Natural resistance-associated macrophage protein 1 (SLC11A1), Homo sapiens [P49279]

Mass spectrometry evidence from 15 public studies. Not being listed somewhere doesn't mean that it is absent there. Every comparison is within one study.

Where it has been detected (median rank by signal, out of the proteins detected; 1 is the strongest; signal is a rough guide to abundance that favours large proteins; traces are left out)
* monocytes (Homo sapiens with Zika virus)	rank 1200 of 2800 (1 study)
* monocytes	rank 1200 of 2800 (1 study)
* microglia	rank 2200 of 7200 (1 study)
* monocyte-derived macrophages	rank 2200 of 5800 (3 studies, 1500 to 3100)
* blood neutrophils	rank 2400 of 4200 (4 studies, 1800 to 2900)
* intermediate monocytes	rank 2400 of 4100 (1 study)
* iPSC-derived macrophages	rank 4200 of 9100 (1 study)
* pancreatic tumor	rank 4200 of 7600 (1 study)
* neutrophils	rank 3500 of 5000 (1 study)
* lung	rank 6100 of 8800 (1 study)

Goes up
* influenza A virus infection (18 h) vs mock — human A549 cells — 2.1-fold (n=3)